== SM 42:2;3O ==

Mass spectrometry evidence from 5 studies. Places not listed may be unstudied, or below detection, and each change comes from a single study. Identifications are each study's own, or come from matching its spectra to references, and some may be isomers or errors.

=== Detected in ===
whole body (Haemonchus contortus); 1 study
A549 cells (Homo sapiens); 1 study
A549 cells (Homo sapiens with Rickettsia parkeri); 1 study
liver (Mus musculus); 1 study
heart (Mus musculus); 1 study
lung (Mus musculus); 1 study

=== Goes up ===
high fat diet vs control diet, in CHCHD10 S55L heterozygous mice [heart of 75-day-old mice]: 3.5× (n=8)
high fat diet vs control diet, in wild-type mice [heart of 75-day-old mice]: 2.9× (n=8)